**Rattus norvegicus Dcaf13 (DDB1- and CUL4-associated factor 13) [F1M7P1]**

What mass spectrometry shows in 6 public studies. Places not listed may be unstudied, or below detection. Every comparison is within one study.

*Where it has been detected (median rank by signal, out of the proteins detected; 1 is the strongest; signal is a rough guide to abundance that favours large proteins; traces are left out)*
• heart primordium [#1500 of 7200 (1 study)]
• primitive heart tube [#2100 of 7100 (1 study)]
• INS-1 cells [#3300 of 5000 (1 study)]
• bone marrow mesenchymal stromal cells [#4000 of 7300 (1 study)]
• NR8383 cells [#4100 of 6000 (1 study)]
• INS-1E cells [#6200 of 10000 (1 study)]

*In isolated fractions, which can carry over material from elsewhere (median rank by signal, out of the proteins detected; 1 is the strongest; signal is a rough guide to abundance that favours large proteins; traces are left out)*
• INS-1E cells, nucleus [#2600 of 9300 (1 study)]

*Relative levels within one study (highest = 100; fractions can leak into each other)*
• fractions of INS-1E cells: nucleus 100, membranes 18, whole 17, cytoplasm 12

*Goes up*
• lung tissue of rats | 24 h after oleic acid vs before treatment | 1.8-fold (n=3)

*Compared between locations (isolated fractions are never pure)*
• Rattus norvegicus INS-1E cells | nucleus vs total lysate | 5.6-fold higher (n=3)